# FUCA1 (Alpha-L-fucosidase), Equus caballus

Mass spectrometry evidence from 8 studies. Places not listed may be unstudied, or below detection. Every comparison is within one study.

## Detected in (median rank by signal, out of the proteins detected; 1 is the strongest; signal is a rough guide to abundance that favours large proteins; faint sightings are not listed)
• articular cartilage; #590 of 3000 (1 study)
• synovial fluid; #290 of 670 (1 study)
• endometrium; #540 of 2000 (1 study)
• yolk sac fluid; #360 of 660 (1 study)
• deep digital flexor tendon; #950 of 3900 (1 study)
• superficial digital flexor tendon; #1000 of 4600 (1 study)
• seminal plasma; #370 of 550 (1 study)
• common digital extensor tendon; #1300 of 3800 (1 study)
• myofibroblasts; #1200 of 3200 (1 study)
• right atrium; #2000 of 3000 (1 study)
• left atrium; #2000 of 3100 (1 study)

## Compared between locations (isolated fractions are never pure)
• Equus caballus | deep digital flexor tendon vs common digital extensor tendon | 1.7-fold higher (n=19)